# Whole-cell proteome of human C1R B-lymphoblastoid cells expressing HLA-B*57:01 after 48 h abacavir versus untreated

Abacavir is a guanosine-analogue reverse transcriptase inhibitor used against HIV. In people carrying HLA-B*57:01 it can cause a severe hypersensitivity reaction, because the drug binds inside the peptide-binding groove of this HLA molecule and changes which self-peptides it presents. To check whether the drug also alters the abundance of the proteins these peptides come from, C1R cells transfected with HLA-B*57:01 were cultured with 35 µM abacavir for 48 hours. They were compared with untreated cells by label-free whole-proteome mass spectrometry.

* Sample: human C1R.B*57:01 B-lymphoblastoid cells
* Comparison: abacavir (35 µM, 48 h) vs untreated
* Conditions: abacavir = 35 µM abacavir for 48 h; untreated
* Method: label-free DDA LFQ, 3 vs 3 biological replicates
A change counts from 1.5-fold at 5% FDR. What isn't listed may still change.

Of 2201 proteins tested, 1 was higher and none lower in “abacavir” than in “untreated”.

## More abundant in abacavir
* RRM2 – Ribonucleoside-diphosphate reductase subunit M2 [P31350]	1.5×, q=0.01

Of the 2201 proteins tested, one rose: RRM2, the regulatory subunit of ribonucleotide reductase, which makes deoxyribonucleotides for DNA synthesis. The increase is modest at about 1.5-fold.